## Oryza sativa prx15 (Peroxidase) [Q5U1S8]

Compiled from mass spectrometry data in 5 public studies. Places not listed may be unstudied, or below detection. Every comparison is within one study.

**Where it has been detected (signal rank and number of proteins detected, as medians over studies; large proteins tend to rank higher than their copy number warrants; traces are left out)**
shoot (Oryza sativa with Rhizoctonia solani); #680 of 4300 (1 study)
shoot; #700 of 4300 (1 study)
seedling; #960 of 4200 (1 study)
leaf; #2900 of 8200 (2 studies, 940 to 4800)

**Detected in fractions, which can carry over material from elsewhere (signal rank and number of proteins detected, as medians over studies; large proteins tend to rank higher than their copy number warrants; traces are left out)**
shoot, extracellular vesicles; #940 of 3900 (1 study)

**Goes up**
Schizotetranychus oryzae infestation vs control, in leaves of greenhouse-grown Oryza sativa cv. Nipponbare plants: 1.8x (n=3)